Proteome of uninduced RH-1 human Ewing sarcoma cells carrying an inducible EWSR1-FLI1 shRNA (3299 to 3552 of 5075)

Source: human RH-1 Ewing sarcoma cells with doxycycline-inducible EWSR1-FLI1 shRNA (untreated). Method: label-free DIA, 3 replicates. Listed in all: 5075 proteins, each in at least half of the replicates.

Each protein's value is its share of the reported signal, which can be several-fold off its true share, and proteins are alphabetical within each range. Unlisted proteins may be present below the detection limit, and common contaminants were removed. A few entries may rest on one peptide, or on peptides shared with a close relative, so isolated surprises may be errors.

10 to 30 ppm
ABCC1 (Multidrug resistance-associated protein 1); ABLIM1 (Actin-binding LIM protein 1); ACADM (Medium-chain specific acyl-CoA dehydrogenase, mitochondrial); ACOT8 (Acyl-coenzyme A thioesterase 8); AFG2A (ATPase family gene 2 protein homolog A); AGTRAP (Type-1 angiotensin II receptor-associated protein); AKAP11 (A-kinase anchor protein 11); ALG2 (Alpha-1,3/1,6-mannosyltransferase ALG2); ALG6 (Dolichyl pyrophosphate Man9GlcNAc2 alpha-1,3-glucosyltransferase).
ANKMY2 (Ankyrin repeat and MYND domain-containing protein 2); ARF1 (ADP-ribosylation factor 1); ARMC8 (Armadillo repeat-containing protein 8); ASCC2 (Activating signal cointegrator 1 complex subunit 2); ASF1B (Histone chaperone ASF1B); ATG16L1 (Autophagy-related protein 16-1); ATP5MJ (ATP synthase F(0) complex subunit j, mitochondrial); ATP6V1D (V-type proton ATPase subunit D); BCL2L12 (Bcl-2-like protein 12).
BDH1 (D-beta-hydroxybutyrate dehydrogenase, mitochondrial); BRD2 (Bromodomain-containing protein 2); BUB1B (Mitotic checkpoint serine/threonine-protein kinase BUB1 beta); CACUL1 (CDK2-associated and cullin domain-containing protein 1); CASP8 (Caspase-8); CBL (E3 ubiquitin-protein ligase CBL); CCDC88C (Protein Daple); CDC20 (Cell division cycle protein 20 homolog); CDK4 (Cyclin-dependent kinase 4).
CDK7 (Cyclin-dependent kinase 7); CENPC (Centromere protein C); CEPT1 (Choline/ethanolaminephosphotransferase 1); CHAMP1 (Chromosome alignment-maintaining phosphoprotein 1); CHP1 (Calcineurin B homologous protein 1); CHPF (Chondroitin sulfate synthase 2); CIAO2B (Cytosolic iron-sulfur assembly component 2B); CILP (Cartilage intermediate layer protein 1); CIP2A (Protein CIP2A).
CLTCL1 (Clathrin heavy chain 2); CNKSR2 (Connector enhancer of kinase suppressor of ras 2); CNOT7 (CCR4-NOT transcription complex subunit 7); COA3 (Cytochrome c oxidase assembly factor 3 homolog, mitochondrial); COG5 (Conserved oligomeric Golgi complex subunit 5); COG8 (Conserved oligomeric Golgi complex subunit 8); COMMD7 (COMM domain-containing protein 7); CORO1A (Coronin-1A); COX20 (Cytochrome c oxidase assembly protein COX20, mitochondrial).
CPNE8 (Copine-8); CRAT (Carnitine O-acetyltransferase); CSNK1A1 (Casein kinase I isoform alpha); CSNK1D (Casein kinase I isoform delta); CUL7 (Cullin-7); CWC22 (Pre-mRNA-splicing factor CWC22 homolog); CXADR (Coxsackievirus and adenovirus receptor); CYB5A (Cytochrome b5); DDAH2 (Putative hydrolase DDAH2).
DDX41 (Probable ATP-dependent RNA helicase DDX41); DDX51 (ATP-dependent RNA helicase DDX51); DPCD (Protein DPCD); EHMT1 (Histone-lysine N-methyltransferase EHMT1); EMC7 (Endoplasmic reticulum membrane protein complex subunit 7); EML1 (Echinoderm microtubule-associated protein-like 1); EPS15 (Epidermal growth factor receptor substrate 15); ERI1 (3'-5' exoribonuclease 1); FBXL18 (F-box/LRR-repeat protein 18).
FCGRT (IgG receptor FcRn large subunit p51); FKBP15 (FK506-binding protein 15); GALNT7 (N-acetylgalactosaminyltransferase 7); GCA (Grancalcin); GDPD5 (Glycerophosphodiester phosphodiesterase domain-containing protein 5); GGA2 (ADP-ribosylation factor-binding protein GGA2); GGCX (Vitamin K-dependent gamma-carboxylase); GHDC (GH3 domain-containing protein); GHITM (Growth hormone-inducible transmembrane protein).
GLMN (Glomulin); GMIP (GEM-interacting protein); GNAI1 (Guanine nucleotide-binding protein G(i) subunit alpha-1); GNB4 (Guanine nucleotide-binding protein subunit beta-4); GOLT1B (Vesicle transport protein GOT1B); GOPC (Golgi-associated PDZ and coiled-coil motif-containing protein); GPD1L (Glycerol-3-phosphate dehydrogenase 1-like protein); GTF2E2 (Transcription initiation factor IIE subunit beta); HEATR3 (HEAT repeat-containing protein 3).
HERC2 (E3 ubiquitin-protein ligase HERC2); HIF1AN (Hypoxia-inducible factor 1-alpha inhibitor); HIKESHI (Protein Hikeshi); HLA-G (HLA class I histocompatibility antigen, alpha chain G); HS1BP3 (HCLS1-binding protein 3); HS2ST1 (Heparan sulfate 2-O-sulfotransferase 1); HSPG2 (Basement membrane-specific heparan sulfate proteoglycan core protein); ICAM3 (Intercellular adhesion molecule 3); IFT27 (Intraflagellar transport protein 27 homolog).
ILK (Scaffold protein ILK); INTS14 (Integrator complex subunit 14); INTS8 (Integrator complex subunit 8); ISOC2 (Isochorismatase domain-containing protein 2); ITPR3 (Inositol 1,4,5-trisphosphate-gated calcium channel ITPR3); KCMF1 (E3 ubiquitin-protein ligase KCMF1); KIF21A (Kinesin-like protein KIF21A); KIF3A (Kinesin-like protein KIF3A); KLHDC3 (Kelch domain-containing protein 3).
LARP4B (La-related protein 4B); LARS2 (Leucine--tRNA ligase, mitochondrial); LIN7C (Protein lin-7 homolog C); LRSAM1 (E3 ubiquitin-protein ligase LRSAM1); MAB21L4 (Protein mab-21-like 4); MAGT1 (Dolichyl-diphosphooligosaccharide--protein glycosyltransferase subunit MAGT1); MANF (Mesencephalic astrocyte-derived neurotrophic factor); MAP7D3 (MAP7 domain-containing protein 3); MAPK14 (Mitogen-activated protein kinase 14).
MAPKAPK2 (MAP kinase-activated protein kinase 2); MARCHF5 (E3 ubiquitin-protein ligase MARCHF5); MCAT (Malonyl-CoA-acyl carrier protein transacylase, mitochondrial); MIEN1 (Migration and invasion enhancer 1); MMAB (Corrinoid adenosyltransferase MMAB); MMRN2 (Multimerin-2); MRFAP1 (MORF4 family-associated protein 1); MRPL18 (Large ribosomal subunit protein uL18m); MRPL20 (Large ribosomal subunit protein bL20m).
MRPL33 (Large ribosomal subunit protein bL33m); MRPL34 (Large ribosomal subunit protein bL34m); MRPL48 (Large ribosomal subunit protein mL48); MRPL55 (Large ribosomal subunit protein mL55); MRPS25 (Small ribosomal subunit protein mS25); MRPS6 (Small ribosomal subunit protein bS6m); MT-ND1 (NADH-ubiquinone oxidoreductase chain 1); NAGA (Alpha-N-acetylgalactosaminidase); NAPG (Gamma-soluble NSF attachment protein).
NCS1 (Neuronal calcium sensor 1); NDUFA11 (NADH dehydrogenase [ubiquinone] 1 alpha subcomplex subunit 11); NDUFA8 (NADH dehydrogenase [ubiquinone] 1 alpha subcomplex subunit 8); NECAP1 (Adaptin ear-binding coat-associated protein 1); NECAP2 (Adaptin ear-binding coat-associated protein 2); NEU1 (Sialidase-1); NEU2 (Sialidase-2); NFIC (Nuclear factor 1 C-type); NFKBIB (NF-kappa-B inhibitor beta).
NHEJ1 (Non-homologous end-joining factor 1); NIT1 (Deaminated glutathione amidase); NOL7 (U3 small nucleolar RNA-associated protein NOL7); NR2F2 (COUP transcription factor 2); OPLAH (5-oxoprolinase); OSBPL10 (Oxysterol-binding protein-related protein 10); OSBPL11 (Oxysterol-binding protein-related protein 11); PACSIN3 (Protein kinase C and casein kinase substrate in neurons protein 3); PAIP2 (Polyadenylate-binding protein-interacting protein 2).
PAK1 (Serine/threonine-protein kinase PAK 1); PALB2 (Partner and localizer of BRCA2); PCGF3 (Polycomb group RING finger protein 3); PCLAF (PCNA-associated factor); PCLO (Protein piccolo); PDE4DIP (Myomegalin); PEF1 (Peflin); PFKFB3 (6-phosphofructo-2-kinase/fructose-2,6-bisphosphatase 3); PIGS (GPI-anchor transamidase component PIGS).
PIWIL1 (Piwi-like protein 1); PLCH2 (1-phosphatidylinositol 4,5-bisphosphate phosphodiesterase eta-2); POLR1E (DNA-directed RNA polymerase I subunit RPA49); POLR1F (DNA-directed RNA polymerase I subunit RPA43); POLR3B (DNA-directed RNA polymerase III subunit RPC2); PPIE (Peptidyl-prolyl cis-trans isomerase E); PPP1R14B (Protein phosphatase 1 regulatory subunit 14B); PPP2R5C (Serine/threonine-protein phosphatase 2A 56 kDa regulatory subunit gamma isoform); PRKAB1 (5'-AMP-activated protein kinase subunit beta-1).
PRMT8 (Protein arginine N-methyltransferase 8); PTPRS (Receptor-type tyrosine-protein phosphatase S); PXDN (Peroxidasin homolog); QKI (KH domain-containing RNA-binding protein QKI); RAB24 (Ras-related protein Rab-24); RAB4A (Ras-related protein Rab-4A); RABGAP1L (Rab GTPase-activating protein 1-like); RCN1 (Reticulocalbin-1); REEP6 (Receptor expression-enhancing protein 6).
RENBP (N-acylglucosamine 2-epimerase); REXO4 (RNA exonuclease 4); RFX1 (MHC class II regulatory factor RFX1); RHOC (Rho-related GTP-binding protein RhoC); RNF114 (E3 ubiquitin-protein ligase RNF114); RNF2 (E3 ubiquitin-protein ligase RING2); RPS6KB1 (Ribosomal protein S6 kinase beta-1); RRP7A (Ribosomal RNA-processing protein 7 homolog A); S100A13 (Protein S100-A13).
SBF1 (Myotubularin-related protein 5); SCAF8 (SR-related and CTD-associated factor 8); SCARB1 (Scavenger receptor class B member 1); SEC24B (Protein transport protein Sec24B); SEPTIN3 (Neuronal-specific septin-3); SEPTIN8 (Septin-8); SGPL1 (Sphingosine-1-phosphate lyase 1); SIGMAR1 (Sigma non-opioid intracellular receptor 1); SIPA1L1 (Signal-induced proliferation-associated 1-like protein 1).
SLC25A1 (Tricarboxylate transport protein, mitochondrial); SNRNP27 (U4/U6.U5 small nuclear ribonucleoprotein 27 kDa protein); SNTB2 (Beta-2-syntrophin); SPOUT1 (28S rRNA (uridine-N(3))-methyltransferase); SQSTM1 (Sequestosome-1); STK24 (Serine/threonine-protein kinase 24); STK39 (STE20/SPS1-related proline-alanine-rich protein kinase); STMN2 (Stathmin-2); STX3 (Syntaxin-3).
STXBP3 (Syntaxin-binding protein 3); SUCLG2 (Succinate--CoA ligase [GDP-forming] subunit beta, mitochondrial); SUGP1 (SURP and G-patch domain-containing protein 1); SYNGR2 (Synaptogyrin-2); SYNRG (Synergin gamma); TBC1D8B (TBC1 domain family member 8B); THADA (tRNA (32-2'-O)-methyltransferase regulator THADA); THY1 (Thy-1 membrane glycoprotein); THYN1 (Thymocyte nuclear protein 1).
TIMP1 (Metalloproteinase inhibitor 1); TIMP3 (Metalloproteinase inhibitor 3); TLN2 (Talin-2); TMEM11 (Transmembrane protein 11, mitochondrial); TMEM128 (Transmembrane protein 128); TMEM209 (Transmembrane protein 209); TOR1A (Torsin-1A); TP53 (Cellular tumor antigen p53); TRABD (TraB domain-containing protein).
TRAFD1 (TRAF-type zinc finger domain-containing protein 1); TRAPPC4 (Trafficking protein particle complex subunit 4); TRAPPC8 (Trafficking protein particle complex subunit 8); TRIM56 (E3 ubiquitin-protein ligase TRIM56); TRMT1 (tRNA (guanine(26)-N(2))-dimethyltransferase); TRPS1 (Zinc finger transcription factor Trps1); TSEN15 (tRNA-splicing endonuclease subunit Sen15); TTC38 (Tetratricopeptide repeat protein 38); TTL (Tubulin--tyrosine ligase).
TUBG1 (Tubulin gamma-1 chain); UBAC1 (Ubiquitin-associated domain-containing protein 1); UBE2D3 (Ubiquitin-conjugating enzyme E2 D3); UBE2G1 (Ubiquitin-conjugating enzyme E2 G1); UBLCP1 (Ubiquitin-like domain-containing CTD phosphatase 1); UBQLN1 (Ubiquilin-1); UBR2 (E3 ubiquitin-protein ligase UBR2); UCK2 (Uridine-cytidine kinase 2); UQCC1 (Ubiquinol-cytochrome c reductase complex assembly factor 1).
URB2 (Unhealthy ribosome biogenesis protein 2 homolog); URI1 (Unconventional prefoldin RPB5 interactor 1); USP16 (Ubiquitin carboxyl-terminal hydrolase 16); VKORC1L1 (Vitamin K epoxide reductase complex subunit 1-like protein 1); VMP1 (Vacuole membrane protein 1); VPS11 (Vacuolar protein sorting-associated protein 11 homolog); VPS18 (Vacuolar protein sorting-associated protein 18 homolog); VPS33B (Vacuolar protein sorting-associated protein 33B); WASF2 (Actin-binding protein WASF2).
WDR13 (WD repeat-containing protein 13); WFS1 (Wolframin); XPNPEP3 (Xaa-Pro aminopeptidase 3); XRN1 (5'-3' exoribonuclease 1); YES1 (Tyrosine-protein kinase Yes); YTHDF1 (YTH domain-containing family protein 1); YY1 (Transcriptional repressor protein YY1); ZCCHC3 (Zinc finger CCHC domain-containing protein 3); ZCCHC8 (Zinc finger CCHC domain-containing protein 8).
ZNF385A (Zinc finger protein 385A); ZNF593 (Zinc finger protein 593).